Danio rerio nop53 – Ribosome biogenesis protein NOP53

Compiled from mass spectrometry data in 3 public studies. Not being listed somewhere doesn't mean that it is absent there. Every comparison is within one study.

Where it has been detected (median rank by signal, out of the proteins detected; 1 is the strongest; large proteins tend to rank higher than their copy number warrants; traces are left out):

  PAC2 cells  rank 3100 of 6400 (1 study)
  liver  rank 2800 of 5200 (1 study)
  larval trunk  rank 3400 of 5700 (1 study)

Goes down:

  day 18 (early stationary phase) vs day 7 (mid-exponential phase) — zebrafish PAC2 embryonic cell line cultured cells — 1.5x (n=3)